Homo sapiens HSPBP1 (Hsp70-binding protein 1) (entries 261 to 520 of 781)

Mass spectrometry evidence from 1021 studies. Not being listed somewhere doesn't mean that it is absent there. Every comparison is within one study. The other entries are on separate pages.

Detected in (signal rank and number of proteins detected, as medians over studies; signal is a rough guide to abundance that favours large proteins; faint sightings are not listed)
HFFF-TERT fibroblasts: #2100 of 6900 (2 studies, 2100 to 2200)
Hs 578T cells: #1900 of 5600 (2 studies, 1900 to 2000)
CD8+ CAR-T cells: #2100 of 6400 (1 study)
bladder cancer cell lines: #1800 of 4900 (1 study)
LN-18 cells: #1200 of 2300 (1 study)
LS1034 cells: #2300 of 7900 (1 study)
BT12 cells: #1300 of 2400 (1 study)
Huh7 cells: #2200 of 7300 (10 studies, middle half 1700 to 3000)
PC-3 and PC-3M cells: #1300 of 2600 (1 study)
Mast97 cells: #2400 of 8700 (1 study)
BxPC-3 cells: #1500 of 3300 (3 studies, 1400 to 1500)
SK-N-SH cells (Homo sapiens with West Nile virus): #1500 of 3200 (1 study)
RPE1 cells: #1800 of 4600 (3 studies, 1400 to 2700)
epidermis: #1300 of 2400 (2 studies, 1100 to 1500)
SK-BR-3 cells: #2000 of 5600 (3 studies, 1700 to 3600)
SNU-C5 cells (Homo sapiens with Escherichia coli): #2500 of 9100 (1 study)
HD-MB03 cells: #1700 of 4300 (2 studies, 1600 to 1900)
embryoid bodies: #2300 of 7200 (1 study)
nasal epithelium ALI culture (Homo sapiens with Severe acute respiratory syndrome coronavirus 2): #1800 of 4300 (1 study)
AML cells: #2000 of 5700 (3 studies, 1700 to 2900)
PNT1A cells: #1900 of 5300 (1 study)
Huh7 cells (Homo sapiens with Severe acute respiratory syndrome coronavirus 2): #2300 of 7600 (1 study)
cancer cell lines: #2200 of 6900 (2 studies, 1800 to 2600)
adipocytes: #1500 of 3000 (1 study)
SK-N-SH cells (Homo sapiens with Japanese encephalitis virus): #1500 of 3200 (1 study)
cervical squamous cell carcinoma cells: #2200 of 6300 (1 study)
skeletal muscle: #1800 of 4200 (5 studies, 1600 to 2300)
stem cell-derived cerebral organoids: #2000 of 5600 (1 study)
induced neurons: #2200 of 6800 (4 studies, 1500 to 4100)
HepG2 cells: #2300 of 7000 (16 studies, middle half 1800 to 3300)
UT-7 cells: #2100 of 5900 (1 study)
HFE cells: #1100 of 1700 (1 study)
PeTa cells: #1700 of 3700 (1 study)
cultured breast cell line: #2300 of 6900 (1 study)
HFFF2 cells (Homo sapiens with Human betaherpesvirus 5): #2300 of 6800 (1 study)
left ventricle: #2200 of 6200 (3 studies, 1600 to 2400)
myocardium: #1500 of 2800 (1 study)
brain microvascular endothelial cells: #1900 of 4900 (5 studies, 1600 to 3300)
luminal progenitor cells: #2100 of 5800 (1 study)
H1792 cells: #1500 of 2900 (1 study)
MKL-1 cells (Homo sapiens with Merkel cell polyomavirus): #1700 of 3900 (1 study)
HEL cells: #2000 of 5500 (1 study)
RKO cells: #2100 of 5600 (8 studies, middle half 1500 to 2600)
embryonic stem cells: #2400 of 7200 (5 studies, 2100 to 4400)
JHOC-5 cells: #2300 of 6900 (2 studies, 2200 to 2400)
colon goblet cells: #2300 of 6800 (1 study)
fibroblasts (Homo sapiens with human cytomegalovirus): #2300 of 6600 (1 study)
2102Ep cells: #1600 of 3200 (1 study)
A431/CCKBR cells: #1700 of 3500 (1 study)
LNCaP cells: #2200 of 6300 (4 studies, 1300 to 2700)
22Rv1 cells: #2000 of 5100 (8 studies, middle half 1400 to 2200)
gingival fibroblasts (Homo sapiens with Human alphaherpesvirus 1): #2000 of 5200 (1 study)
placenta barrier model: #2400 of 7000 (1 study)
SeAx cells: #1700 of 3500 (1 study)
osteoblasts: #2400 of 7100 (1 study)
SNU-C5 cells: #2500 of 8000 (1 study)
SK-OV-3 cells: #2000 of 4900 (2 studies, 1900 to 2000)
granulosa cells: #2200 of 5700 (1 study)
foreskin fibroblasts: #2000 of 5100 (2 studies, 1700 to 2400)
BT-20 cells: #2200 of 6000 (2 studies, 1600 to 2800)
Huh7 xenograft tumor (Homo sapiens with Mus musculus): #1900 of 4400 (1 study)
urothelial tumoroids: #1800 of 3800 (1 study)
peripheral blood leukocytes: #1800 of 4100 (1 study)
HFFF-TERT fibroblasts (Homo sapiens with Vaccinia virus): #2400 of 6900 (2 studies, 2200 to 2600)
brainstem: #1800 of 4000 (1 study)
A-498 cells: #2100 of 5300 (2 studies, 1600 to 2600)
SW48 cells: #1700 of 3400 (1 study)
synovial membrane: #2400 of 7000 (1 study)
naive T cells: #2100 of 5400 (1 study)
786-O cells: #1300 of 1900 (2 studies, 1000 to 1500)
SEM cells: #2600 of 8100 (1 study)
skeletal muscle fibers: #1300 of 2200 (1 study)
meibomian gland carcinoma cells: #1800 of 3800 (1 study)
stratum corneum: #1700 of 3500 (1 study)
mesenchymal stem cells: #2300 of 6300 (3 studies, 2100 to 3500)
brain: #2000 of 4900 (4 studies, 1300 to 3200)
left ventricle myocardium: #1600 of 2800 (1 study)
PL45 cells: #1500 of 2500 (1 study)
RD cells (Homo sapiens with Enterovirus A71): #1500 of 2600 (1 study)
olfactory bulb: #1600 of 3000 (2 studies, 1500 to 1700)
IGROV1 cells: #2100 of 5200 (1 study)
CD4+ T cells: #2600 of 7700 (2 studies, 1700 to 3500)
glioblastoma tumor: #1700 of 3100 (1 study)
prostate cancer organoids: #2500 of 7100 (1 study)
air-liquid interface bronchial epithelial cultures (Homo sapiens with Rhinovirus C): #1300 of 1900 (1 study)
THP-1 cells: #2300 of 5900 (12 studies, middle half 2000 to 2500)
SK-N-SH cells: #1700 of 3300 (1 study)
HL-60 cells: #2200 of 5500 (4 studies, 1600 to 2300)
CHME3 cells: #1800 of 3800 (1 study)
stem cell-derived cardiomyocyte aggregates: #1900 of 4000 (1 study)
OCI-AML2 cells: #2200 of 5200 (2 studies, 2000 to 2300)
CD4+ CAR-T cells: #2100 of 5100 (1 study)
osteosarcoma cells: #2500 of 7100 (1 study)
OCI cells: #1600 of 2900 (1 study)
RPTEC/TERT1 cells: #1700 of 3300 (2 studies, 1700 to 1800)
colorectal adenoma: #2200 of 5200 (2 studies, 1400 to 3000)
head and neck squamous cell carcinoma tumor: #2900 of 9200 (1 study)
ML-2 cells: #2300 of 5800 (1 study)
SK-HEP-1 cells: #1800 of 3600 (1 study)
ovarian tumor: #2600 of 7300 (3 studies, 2600 to 3400)
low-grade serous ovarian cancer cells: #1800 of 3400 (1 study)
SD-1 cells: #2300 of 5700 (1 study)
SIG-M5 cells: #2300 of 5800 (1 study)
MDA-MB-231-LM2 cells: #2300 of 5600 (1 study)
HGEK-16 gingival keratinocytes (Homo sapiens with Aggregatibacter aphrophilus with Aggregatibacter actinomycetemcomitans): #1800 of 3300 (1 study)
SaOS-2 cells: #2200 of 5400 (2 studies, 2000 to 2500)
THP-1 cells (Homo sapiens with Semliki Forest virus): #2100 of 4900 (1 study)
HLE-B3 cells: #2100 of 4600 (1 study)
CD34+ hematopoietic stem/progenitor cells: #2600 of 7000 (1 study)
PL-21 cells: #2300 of 5700 (1 study)
MRC-5 cells: #2100 of 4700 (2 studies, 1500 to 2700)
Capan-2 cells: #1500 of 2400 (3 studies, 1300 to 2100)
endometrium: #2000 of 4000 (1 study)
dermal fibroblasts: #2400 of 5700 (8 studies, middle half 1700 to 3200)
ovarian clear cell carcinoma cells: #2400 of 6100 (1 study)
PLB-985 cells: #2400 of 5900 (1 study)
frontal cortex: #2300 of 5500 (2 studies, 2200 to 2400)
THP-1 macrophages (Homo sapiens with Vaccinia virus): #2700 of 7200 (1 study)
umbilical vein endothelial cells: #2400 of 5600 (4 studies, 1900 to 3200)
SiHa cells (Homo sapiens with Human papillomavirus type 16): #2000 of 3900 (1 study)
pancreatic duct-like organoids: #2300 of 5200 (2 studies)
Panc 10.05 cells: #2300 of 5500 (1 study)
iPSC-derived neuronal cells: #2800 of 7600 (1 study)
KM12 cells: #2300 of 5500 (2 studies, 2200 to 2500)
hepatic stellate cells: #2500 of 6400 (1 study)
HMC3 cells: #2800 of 8100 (2 studies, 2000 to 3600)
breast: #2700 of 7300 (1 study)
JJN-3 cells: #2900 of 8400 (1 study)
MM6 cells: #2400 of 5900 (1 study)
mobilized peripheral blood CD34+ cells: #2900 of 8300 (1 study)
EBC-1 cells: #2700 of 7100 (1 study)
skin tumor: #2600 of 6500 (1 study)
choroid plexus organoids: #2500 of 6300 (1 study)
colon organoids: #2800 of 7500 (1 study)
keratinocytes: #2100 of 4200 (5 studies, 1400 to 2800)
breast tumor: #2000 of 4100 (5 studies, 1700 to 2700)
articular chondrocytes: #2700 of 7200 (1 study)
cartilage chondrocytes: #1800 of 3100 (1 study)
cancer-associated fibroblasts: #2600 of 6700 (2 studies, 1600 to 3600)
ventricular zone: #1600 of 2600 (1 study)
heart left ventricle: #2700 of 6800 (2 studies, 2400 to 2900)
lung: #2800 of 7300 (4 studies, 2100 to 3200)
HGEK-16 gingival keratinocytes (Homo sapiens with Aggregatibacter actinomycetemcomitans): #1900 of 3300 (1 study)
HSMM-C3 cells: #2100 of 4100 (1 study)
bronchial epithelial cells: #2200 of 4600 (2 studies, 2100 to 2400)
HEL92.1.7 cells: #2500 of 5800 (1 study)
NB1 cells: #3000 of 8300 (2 studies, 1600 to 4400)
KG-1a cells: #2500 of 6000 (1 study)
olfactory neuroepithelial cells: #1800 of 2900 (1 study)
bronchial epithelial cells (Homo sapiens with Severe acute respiratory syndrome-related coronavirus): #2400 of 5400 (1 study)
diffuse intrinsic pontine glioma cells: #1700 of 2600 (1 study)
OKF6/TERT1 cells: #2100 of 4100 (1 study)
NIH:OVCAR-3 cells: #2300 of 4900 (1 study)
endothelial cells: #2200 of 4300 (1 study)
bone marrow mesenchymal stem cells: #2500 of 5500 (2 studies, 2200 to 2700)
OCI-AML5 cells: #2500 of 5900 (1 study)
BT-549 cells: #2600 of 5900 (4 studies, 1300 to 4700)
SK-MEL-239 cells: #2300 of 4700 (1 study)
colorectal tumor: #2400 of 5100 (4 studies, 1800 to 3400)
MRC-5 cells (Homo sapiens with Simian adenovirus Y25 with Severe acute respiratory syndrome coronavirus 2): #2600 of 5900 (1 study)
UPMD2 cells: #1900 of 3200 (1 study)
HGEK-16 gingival keratinocytes (Homo sapiens with Aggregatibacter aphrophilus): #1900 of 3300 (1 study)
HGEK-16 gingival keratinocytes: #1800 of 3100 (1 study)
KG-1 cells: #2600 of 6000 (1 study)
HPAF-II cells: #2300 of 4900 (1 study)
RS4;11 cells: #2500 of 5800 (1 study)
HFFF2 cells: #2700 of 6700 (1 study)
anus: #1700 of 2600 (1 study)
bone marrow stromal stem cells: #2000 of 3700 (1 study)
SKOV3-IP1 cells: #2700 of 6300 (1 study)
HEK293T cells (Homo sapiens with Severe acute respiratory syndrome coronavirus 2): #2400 of 5200 (1 study)
bronchial epithelial cells (Homo sapiens with Severe acute respiratory syndrome coronavirus 2): #2500 of 5400 (1 study)
leukemic stem/progenitor cells: #3000 of 7800 (1 study)
KURAMOCHI cells: #2400 of 5100 (1 study)
iPSC-derived midbrain dopaminergic neurons: #2800 of 6800 (2 studies, 1900 to 3600)
bone marrow mesenchymal progenitor cells: #2000 of 3500 (1 study)
kidney tubular epithelial cells: #3300 of 9200 (1 study)
pancreatic stroma: #2500 of 5300 (1 study)
JeKo-1 cells: #2500 of 5500 (1 study)
dermal microvascular endothelial cells: #2800 of 6700 (2 studies, 2400 to 3200)
lung microvascular endothelial cells: #2300 of 4600 (1 study)
HMy2.C1R cells: #3000 of 7700 (1 study)
iPSC-derived neurons: #2800 of 6800 (6 studies, 2000 to 4600)
Tig120 fibroblasts: #2000 of 3500 (1 study)
iris: #1800 of 2800 (1 study)
transplanted colon organoids: #2300 of 4700 (1 study)
hepatocytes: #2200 of 4300 (2 studies, 2000 to 2500)
Burkitt lymphoma tumor: #2400 of 4900 (1 study)
ChiPS4 cells: #2100 of 3900 (1 study)
glioblastoma stem cells: #2000 of 3400 (1 study)
SUIT-2 cells: #1700 of 2500 (1 study)
brain organoids (Homo sapiens with Oropouche virus): #2500 of 5200 (1 study)
midbrain organoids: #2700 of 6300 (1 study)
ES-2 cells: #2400 of 4800 (1 study)
SK-N-BE(2) cells: #2800 of 6600 (2 studies, 2600 to 3000)
Mono-Mac-6 cells: #2700 of 6000 (1 study)
RC-K8 cells: #3100 of 7800 (1 study)
esophagus: #2700 of 5900 (2 studies, 1800 to 3500)
GP2d cells: #2700 of 6200 (1 study)
neutrophils: #1700 of 2500 (1 study)
CD34+ bone marrow cells: #2200 of 4100 (1 study)
jejunal enterocytes: #2700 of 6200 (1 study)
substantia nigra: #2500 of 5000 (2 studies, 1700 to 3300)
SW1710 cells: #1800 of 2500 (1 study)
ARPE-19 cells: #2800 of 6600 (2 studies, 2300 to 3400)
skin: #2300 of 4200 (6 studies, 1700 to 2600)
skeletal muscle myotubes: #2000 of 3400 (2 studies, 1700 to 2400)
SK-N-BE(2) cells (Homo sapiens with Human alphaherpesvirus 3): #2600 of 5600 (1 study)
MCF7-TR cells: #2000 of 3100 (1 study)
ME-1 cells: #2700 of 5800 (1 study)
SCC13 cells: #2300 of 4400 (1 study)
cortical plate: #1800 of 2600 (1 study)
entorhinal cortex: #2400 of 4800 (1 study)
H1944 cells: #1800 of 2700 (1 study)
NCI-H838 cells: #2000 of 3100 (1 study)
kidney: #2600 of 5400 (2 studies, 2200 to 3000)
hESC-derived organoids: #3000 of 7200 (1 study)
exocrine pancreas: #2700 of 5800 (2 studies, 2200 to 3200)
enteroids: #2800 of 6300 (1 study)
skull: #2300 of 4200 (2 studies, 1900 to 2700)
KYSE-270 cells: #3200 of 8300 (1 study)
KM12L4a cells: #2700 of 5600 (1 study)
right ventricle myocardium: #1800 of 2600 (1 study)
OCI-AML3 cells: #2500 of 5100 (2 studies, 2500 to 2600)
right atrium: #2600 of 5200 (2 studies, 2500 to 2800)
left atrium: #2600 of 5300 (1 study)
Kasumi-1 cells: #2600 of 5000 (2 studies, 2200 to 2900)
CA1 region of hippocampus: #2600 of 5300 (1 study)
Hep3B2.1-7 cells: #2900 of 6600 (1 study)
NB4 cells: #2800 of 6000 (1 study)
kidney cortex: #2800 of 6200 (1 study)
HUVEC: #2900 of 6500 (5 studies, 2100 to 4100)
OV231 cells: #3100 of 7200 (1 study)
iPSC-derived neural cells: #3300 of 8300 (1 study)
SU.86.86 cells: #3200 of 7900 (1 study)
myoblasts: #2100 of 3400 (1 study)
ABC-1 cells: #2100 of 3300 (1 study)
melanoma: #3100 of 7300 (3 studies, 630 to 3900)
BT40 cells: #2500 of 4600 (1 study)
LNCaP AI cells: #3000 of 6700 (1 study)
oral squamous cell carcinoma: #2500 of 4600 (1 study)
mammary epithelial and breast cancer cell lines: #2400 of 4300 (1 study)
GSC456 glioblastoma stem cells: #3100 of 7000 (1 study)
iPSC-derived astrocytes (Homo sapiens with JC polyomavirus): #3200 of 7600 (1 study)
Ishikawa cells: #2700 of 5400 (2 studies, 2200 to 3200)
HepAD38 cells: #2500 of 4400 (1 study)
heart: #2400 of 4300 (2 studies, 2300 to 2600)
HFFF-TERT fibroblasts (Homo sapiens with Human betaherpesvirus 5): #3100 of 7000 (2 studies, 2600 to 3600)
HK-2 cells (Homo sapiens with Severe acute respiratory syndrome coronavirus 2): #2500 of 4300 (1 study)
skin fibroblasts: #2500 of 4500 (6 studies, 950 to 6100)
THP-1 macrophages: #2700 of 5200 (6 studies, 2200 to 3000)
BeWo b30 cells: #2400 of 4000 (1 study)
OVSAHO cells: #2600 of 5000 (1 study)
retinal pigment epithelium: #3200 of 7100 (1 study)
kidney tubules: #2600 of 5000 (1 study)
cerebral cortex: #2800 of 5600 (3 studies, 2100 to 3300)
Huh7 cells (Homo sapiens with SARS coronavirus): #3000 of 6500 (1 study)
SNU-423 cells: #3100 of 6600 (1 study)
pancreatic tumor: #3400 of 8200 (2 studies, 2300 to 4500)
honeycomb cyst airway: #2200 of 3500 (1 study)